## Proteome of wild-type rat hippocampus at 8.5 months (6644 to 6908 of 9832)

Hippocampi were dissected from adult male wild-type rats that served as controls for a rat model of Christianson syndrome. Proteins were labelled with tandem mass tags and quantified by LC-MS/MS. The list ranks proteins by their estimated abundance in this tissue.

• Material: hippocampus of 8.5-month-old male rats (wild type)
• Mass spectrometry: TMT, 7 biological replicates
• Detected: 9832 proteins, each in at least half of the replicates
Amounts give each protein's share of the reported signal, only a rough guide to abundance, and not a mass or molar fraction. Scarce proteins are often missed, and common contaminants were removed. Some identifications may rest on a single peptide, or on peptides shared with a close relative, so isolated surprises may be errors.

Protein YIPF4 (Yipf4): 7.1 ppm; Methionine-R-sulfoxide reductase B1 (Msrb1): 7.1 ppm; Trak2: 7.1 ppm; ADP-ribosylation factor-related protein 1 (Arfrp1): 7.1 ppm; Galactoside alpha-(1,2)-fucosyltransferase 2 (Fut2): 7.1 ppm; Protein wntless homolog (Wls): 7.1 ppm; Sentrin-specific protease 8 (Senp8): 7.1 ppm; Transcription initiation factor IIE subunit beta (Gtf2e2): 7.1 ppm; Olfactomedin-like protein 1 (Olfml1): 7.1 ppm; Receptor protein-tyrosine kinase (Erbb3): 7.1 ppm; Neurogenic differentiation factor 2 (Neurod2): 7.1 ppm; Sialate O-acetylesterase (Siae): 7.1 ppm; Utp11: 7.1 ppm; tRNA-splicing endonuclease subunit Sen34 (Tsen34): 7.1 ppm; Coagulation factor XIII A chain (F13a1): 7.1 ppm; non-specific protein-tyrosine kinase (Tnk2): 7.1 ppm; Wolf-Hirschhorn syndrome candidate 2 (Human) (Nelfa): 7.1 ppm; Lysozyme C-1 (Lyz1): 7.1 ppm; Myosin VC (Myo5c): 7 ppm; Coiled-coil domain containing 120 (Ccdc120): 7 ppm; Irf9: 7 ppm; Translation initiation factor eIF2 assembly protein (Cdc123): 7 ppm; MORN repeat-containing protein 4 (Morn4): 7 ppm; Leucine rich repeat and Ig domain containing 3 (Lingo3): 7 ppm; Ankhd1: 7 ppm; Mitochondrial translation release factor in rescue (Mtrfr): 7 ppm; Retinoic acid receptor RXR-beta (Rxrb): 7 ppm.
Signal peptide peptidase-like 2B (Sppl2b): 7 ppm; Csgalnact1: 7 ppm; Paternally-expressed gene 3 protein (Peg3): 7 ppm; Serine/threonine-protein phosphatase CPPED1 (Cpped1): 7 ppm; Single-pass membrane and coiled-coil domain-containing protein 4 (Smco4): 7 ppm; Ribose-5-phosphate isomerase (Rpia): 7 ppm; Zinc finger MYM-type containing 2 (Zmym2): 7 ppm; Nuclear transcription factor, X-box binding-like 1 (Nfxl1): 7 ppm; Cyclic GMP-AMP phosphodiesterase SMPDL3A (Smpdl3a): 7 ppm; SET binding protein 1 (Setbp1): 7 ppm; Gpr179: 6.9 ppm; Sestrin 3 (Sesn3): 6.9 ppm; Dgcr2: 6.9 ppm; Ephrin type-B receptor 1 (Ephb1): 6.9 ppm; RCC1 and BTB domain containing protein 1 (Rcbtb1): 6.9 ppm; Fas apoptotic inhibitory molecule 1 (Faim): 6.9 ppm; Fibroblast growth factor receptor (Fgfr1): 6.9 ppm; Inositol 1,4,5-triphosphate receptor associated 1 (Irag1): 6.9 ppm; Nucleotide-binding oligomerization domain-containing protein 2 (Nod2): 6.9 ppm; A-type voltage-gated potassium channel KCND1 (Kcnd1): 6.9 ppm; Extracellular superoxide dismutase [Cu-Zn] (Sod3): 6.9 ppm; Protein N-terminal glutamine amidohydrolase (Ntaq1): 6.9 ppm; Transducin beta-like protein 3 (Tbl3): 6.9 ppm; Trafficking kinesin protein 1 (Trak1): 6.9 ppm; Cytochrome c oxidase subunit 1 (Mt-co1): 6.9 ppm; Rpgrip1-like (Rpgrip1l): 6.9 ppm; Negative elongation factor E (Nelfe): 6.8 ppm.
Integrator complex subunit 7 (Ints7): 6.8 ppm; U6 snRNA-associated Sm-like protein LSm1 (Lsm1): 6.8 ppm; Metallothionein-1 (Mt1): 6.8 ppm; Nars2: 6.8 ppm; DDB1 and CUL4 associated factor 5 (Dcaf5): 6.8 ppm; Supervillin (Svil): 6.8 ppm; Ciliary neurotrophic factor (Cntf): 6.8 ppm; RCSD domain containing 1 (Rcsd1): 6.8 ppm; CUGBP Elav-like family member 3 (Celf3): 6.8 ppm; Nicotinate-nucleotide pyrophosphorylase [carboxylating] (Qprt): 6.8 ppm; Retinol-binding protein 4 (Rbp4): 6.8 ppm; Mediator of RNA polymerase II transcription subunit 30 (Med30): 6.8 ppm; BTB/POZ domain-containing adapter for CUL3-mediated RhoA degradation protein 3 (Kctd10): 6.8 ppm; N-acetylneuraminate (7)9-O-acetyltransferase (Casd1): 6.8 ppm; Phosphatidylinositol glycan anchor biosynthesis, class O (Pigo): 6.8 ppm; Arginase-2, mitochondrial (Arg2): 6.8 ppm; Fap: 6.7 ppm; Ral GTPase-activating protein subunit alpha-2 (Ralgapa2): 6.7 ppm; Cingulin-like 1 (Cgnl1): 6.7 ppm; Cadps: 6.7 ppm; Similar to Adenosine deaminase CG11994-PA (Mapda): 6.7 ppm; RING-type E3 ubiquitin transferase (Rc3h2): 6.7 ppm; Coiled-coil domain containing 191 (Ccdc191): 6.7 ppm; MTSS I-BAR domain containing 1 (Mtss1): 6.7 ppm; Regulator of G-protein signaling like 1 (Rgsl1): 6.7 ppm; Protein sprouty homolog 2 (Spry2): 6.7 ppm; Glutamate receptor (Grik4): 6.7 ppm.
Ribosomal oxygenase 1 (Riox1): 6.7 ppm; Phosphatidylinositol-glycan-specific phospholipase D (Gpld1): 6.7 ppm; Pseudouridylate synthase TRUB1 (Trub1): 6.7 ppm; DNA ligase (Lig4): 6.7 ppm; LON peptidase N-terminal domain and ring finger 2 (Lonrf2): 6.7 ppm; Voltage-gated potassium channel KCNC4 (Kcnc4): 6.7 ppm; P2R1A-PPP2R2A-interacting phosphatase regulator 1 (Pabir1): 6.7 ppm; THO complex subunit 6 homolog (Thoc6): 6.7 ppm; Peli1: 6.7 ppm; alpha-1,2-Mannosidase (Edem3): 6.6 ppm; Glutathione S-transferase theta-1 (Gstt1): 6.6 ppm; Exosome complex component RRP45 (Exosc9): 6.6 ppm; Interferon lambda receptor 1 (Ifnlr1): 6.6 ppm; Integrator complex assembly factor WDR73 (Wdr73): 6.6 ppm; NAD(P)H pyrophosphatase NUDT13, mitochondrial (Nudt13): 6.6 ppm; Peroxynitrite isomerase THAP4 (Thap4): 6.6 ppm; MAP kinase-activating death domain protein (Madd): 6.6 ppm; Ribosome biogenesis protein BOP1 (Bop1): 6.6 ppm; Claudin (Cldn9): 6.6 ppm; Gskip: 6.6 ppm; Protein CLN8 (Cln8): 6.6 ppm; Decreased expression in renal and prostate cancer protein (Derpc): 6.6 ppm; Alanine--glyoxylate aminotransferase (Agxt): 6.6 ppm; Sterol regulatory element-binding protein 1 (Srebf1): 6.6 ppm; PDZ domain containing 4 (Pdzd4): 6.6 ppm; Ccbe1: 6.6 ppm; 40S ribosomal protein S12 (Rps12): 6.6 ppm.
Coiled-coil domain containing 88C (Ccdc88c): 6.6 ppm; Polynucleotide kinase 3'-phosphatase (Pnkp): 6.6 ppm; Mrps14: 6.6 ppm; Lipase maturation factor 2 (Lmf2): 6.6 ppm; GA binding protein transcription factor subunit alpha (Gabpa): 6.6 ppm; U3 small nucleolar RNA-associated protein 15 homolog (Utp15): 6.6 ppm; Integrator complex subunit 13 (Ints13): 6.6 ppm; Predicted gene 3045 like (Gm3045l): 6.6 ppm; Divergent protein kinase domain 1B (Dipk1b): 6.6 ppm; Bmi1: 6.6 ppm; Gap junction epsilon-1 protein (Gje1): 6.6 ppm; 2-(3-amino-3-carboxypropyl)histidine synthase subunit 2 (Dph2): 6.5 ppm; ORM1-like protein (Ormdl3): 6.5 ppm; Proprotein convertase subtilisin/kexin type 5 (Pcsk5): 6.5 ppm; Ubxn8: 6.5 ppm; Dual specificity protein phosphatase 12 (Dusp12): 6.5 ppm; Fatty acid desaturase 2B (Fads2b): 6.5 ppm; Cullin-7 (Cul7): 6.5 ppm; Polr2k: 6.5 ppm; Transmembrane protein 192 (Tmem192): 6.5 ppm; Pyridoxal phosphate phosphatase PHOSPHO2 (Phospho2): 6.5 ppm; AT-rich interactive domain-containing protein 2 (Arid2): 6.5 ppm; Protein FAM221A (Fam221a): 6.5 ppm; Ankyrin repeat domain-containing protein 54 (Ankrd54): 6.5 ppm; Slc25a20: 6.5 ppm; Calmodulin-binding transcription activator 2 (Camta2): 6.5 ppm; X-linked retinitis pigmentosa GTPase regulator (Rpgr): 6.4 ppm.
Large ribosomal subunit protein P2 (Rplp2l3): 6.4 ppm; Ubiquitin carboxyl-terminal hydrolase 48 (Usp48): 6.4 ppm; Family with sequence similarity 124 member A (Fam124a): 6.4 ppm; GRC5 (Phf2): 6.4 ppm; Protein associated with LIN7 2, MAGUK p55 family member (Pals2): 6.4 ppm; Ifi35: 6.4 ppm; ATP binding cassette subfamily A member 8 (Abca8): 6.4 ppm; KLF transcription factor 12 (Klf12): 6.4 ppm; Transthyretin (Ttr): 6.4 ppm; Phosphatidylinositol-specific phospholipase C, X domain containing 2 (Plcxd2): 6.4 ppm; Mortality factor 4-like protein 2 (Morf4l2): 6.4 ppm; Solute carrier organic anion transporter family member 3A1 (Slco3a1): 6.4 ppm; E3 ubiquitin-protein ligase RNF13 (Rnf13): 6.4 ppm; 5-taurinomethyluridine-[tRNA] synthase subunit MTO1, mitochondrial (Mto1): 6.4 ppm; Complex I assembly factor TMEM126B, mitochondrial (Tmem126b): 6.4 ppm; G patch domain-containing protein 4 (Gpatch4): 6.4 ppm; Cytosolic iron-sulfur assembly component 2B (Ciao2b): 6.4 ppm; Dynein light chain (Dnal4): 6.3 ppm; Obscn: 6.3 ppm; Rho-related GTP-binding protein RhoQ (Rhoq): 6.3 ppm; Glutamyl-tRNA(Gln) amidotransferase subunit C, mitochondrial (Gatc): 6.3 ppm; von Willebrand factor A domain containing 5B1 (Vwa5b1): 6.3 ppm; Rho GTPase-activating protein 27 (Arhgap27): 6.3 ppm; Sodium/calcium exchanger 3 (Slc8a3): 6.3 ppm; Putative malate dehydrogenase 1B (Mdh1b): 6.3 ppm; Transmembrane protein 19 (Tmem19): 6.3 ppm; NADH dehydrogenase (ubiquinone) complex I, assembly factor 6 (Ndufaf6): 6.3 ppm.
Endosomal transmembrane epsin interactor 2 (Entrep2): 6.3 ppm; Coiled-coil-helix-coiled-coil-helix domain containing 10 (Chchd10): 6.3 ppm; Collectin-12 (Colec12): 6.3 ppm; Serum paraoxonase/arylesterase 1 (Pon1): 6.3 ppm; Serine/Arginine-related protein 53 (Rsrc1): 6.3 ppm; Ribosomal RNA processing 12 (Rrp12): 6.3 ppm; PDZ domain containing 7 (Pdzd7): 6.3 ppm; Ints6: 6.3 ppm; DET1- and DDB1-associated protein 1 (Dda1): 6.3 ppm; GTPase activating protein testicular GAP1 (Tgap1): 6.3 ppm; Vstm2a: 6.3 ppm; PRELI domain containing 3A (Prelid3a): 6.3 ppm; Zinc finger protein 830 (Znf830): 6.3 ppm; Pkig: 6.3 ppm; Bifunctional UDP-N-acetylglucosamine 2-epimerase/N-acetylmannosamine kinase (Gne): 6.2 ppm; Protein yippee-like (Ypel5): 6.2 ppm; Eif4ebp2: 6.2 ppm; Mucin 5B, oligomeric mucus/gel-forming (Muc5b): 6.2 ppm; NHS like 3 (Nhsl3): 6.2 ppm; Serum response factor-binding protein 1 (Srfbp1): 6.2 ppm; Sodium channel and clathrin linker 1 (Sclt1): 6.2 ppm; Uricase (Uox): 6.2 ppm; von Willebrand factor A domain-containing protein 7 (Vwa7): 6.2 ppm; Cadherin-23 (Cdh23): 6.2 ppm; Inactive C-alpha-formylglycine-generating enzyme 2 (Sumf2): 6.2 ppm; Metallo-beta-lactamase domain-containing protein 1 (Mblac1): 6.2 ppm; Ninjurin-1 (Ninj1): 6.2 ppm.
Tripartite motif-containing protein 59 (Trim59): 6.2 ppm; SUMO specific peptidase 3 (Senp3): 6.2 ppm; Sperm-associated antigen 6 (Spag6): 6.2 ppm; Kaptin (Actin binding protein) (Predicted), isoform CRA_a (Kptn): 6.2 ppm; Sigma non-opioid intracellular receptor 1 (Sigmar1): 6.2 ppm; Gamma-crystallin F (Crygf): 6.2 ppm; Proto-oncogene vav (Vav1): 6.2 ppm; Guanylate binding protein 7 (Gbp7): 6.2 ppm; NLR family, CARD domain containing 3 (Nlrc3): 6.2 ppm; Ubiquitin/ISG15-conjugating enzyme E2 L6 (Ube2l6): 6.2 ppm; Transmembrane protein 245 (Tmem245): 6.1 ppm; Mzt2b: 6.1 ppm; Ubiquinone biosynthesis protein COQ4 homolog, mitochondrial (Coq4): 6.1 ppm; Nr2c2ap: 6.1 ppm; Similar to UCH37-interacting protein 1 (Predicted), isoform CRA_b (Haus7): 6.1 ppm; Semaphorin-6A (Sema6a): 6.1 ppm; MAPK interacting serine/threonine kinase 1 (Mknk1): 6.1 ppm; Gnpnat1: 6.1 ppm; Polyadenylate-binding protein (Pabpc6): 6.1 ppm; Hyccin PI4KA lipid kinase complex subunit 1 (Hycc1): 6.1 ppm; Serine (or cysteine) peptidase inhibitor, clade A (alpha-1 antiproteinase, antitrypsin), member 3J (Serpina3j): 6.1 ppm; PET100 cytochrome c oxidase chaperone (Pet100): 6.1 ppm; Centrosomal protein 135 (Cep135): 6.1 ppm; Coilin (Coil): 6.1 ppm; RING-type E3 ubiquitin transferase (Mkrn3): 6.1 ppm; Mmp19: 6.1 ppm; Rgl2: 6.1 ppm.
Protein O-glucosyltransferase 3 (Poglut3): 6.1 ppm; Sulfotransferase 1A1 (Sult1a1): 6.1 ppm; Serine/threonine-protein kinase 3 (Stk3): 6.1 ppm; Guanine nucleotide-binding protein G(I)/G(S)/G(O) subunit gamma-8 (Gng8): 6.1 ppm; RALY RNA binding protein-like (Ralyl): 6.1 ppm; Cytoplasmic dynein 2 light intermediate chain 1 (Dync2li1): 6.1 ppm; FYVE, RhoGEF and PH domain-containing protein 3 (Fgd3): 6.1 ppm; Nuclear factor 1 (Nfib): 6.1 ppm; PPFIA binding protein 2 (Ppfibp2): 6.1 ppm; Rims3: 6.1 ppm; Lysosomal-associated transmembrane protein 4A (Laptm4a): 6.1 ppm; Endoplasmic reticulum oxidoreductase 1 beta (Ero1b): 6 ppm; C1ql2: 6 ppm; Histone-lysine N-methyltransferase ASH1L (Ash1l): 6 ppm; Palmitoyltransferase (Zdhhc8): 6 ppm; Mettl14: 6 ppm; Peptide chain release factor 1-like, mitochondrial (Mtrf1l): 6 ppm; Seipin (Bscl2): 6 ppm; LOC100912483: 6 ppm; HEAT repeat containing 9 (Heatr9): 6 ppm; Hypoxia inducible factor 1 subunit alpha inhibitor (Hif1an): 6 ppm; PR domain zinc finger protein 2 (Prdm2): 6 ppm; Olr1768: 6 ppm; Calmodulin-lysine N-methyltransferase (Camkmt): 6 ppm; IQ motif containing GTPase activating protein 3 (Iqgap3): 6 ppm; Corticoliberin (Crh): 6 ppm; Cyclin-dependent kinase 1 (Cdk1): 5.9 ppm.
SPG11 vesicle trafficking associated, spatacsin (Spg11): 5.9 ppm; Succinate dehydrogenase assembly factor 2, mitochondrial (Sdhaf2): 5.9 ppm; DNA-dependent protein kinase catalytic subunit (Prkdc): 5.9 ppm; Tmem119: 5.9 ppm; High affinity copper uptake protein 1 (Slc31a1): 5.9 ppm; H-2 class II histocompatibility antigen gamma chain (Cd74): 5.9 ppm; Integrin subunit alpha 5 (Itga5): 5.9 ppm; Periplakin (Ppl): 5.9 ppm; P2X purinoceptor 4 (P2rx4): 5.9 ppm; RNA helicase (Dhx58): 5.9 ppm; Trpc5: 5.9 ppm; 1-acylglycerol-3-phosphate O-acyltransferase ABHD5 (Abhd5): 5.9 ppm; Angiotensin-converting enzyme (Ace2): 5.9 ppm; Nadk: 5.9 ppm; Integrator complex subunit 11 (Ints11): 5.9 ppm; Myosin IF (Myo1f): 5.9 ppm; SAP30 binding protein (Sap30bp): 5.9 ppm; Adenylosuccinate synthetase isozyme 1 (Adss1): 5.9 ppm; Programmed cell death 6-interacting protein (Pdcd6ip): 5.9 ppm; Transporter (Slc6a2): 5.9 ppm; Small integral membrane protein 15 (Smim15): 5.9 ppm; DnaJ homolog subfamily C member 24 (Dnajc24): 5.9 ppm.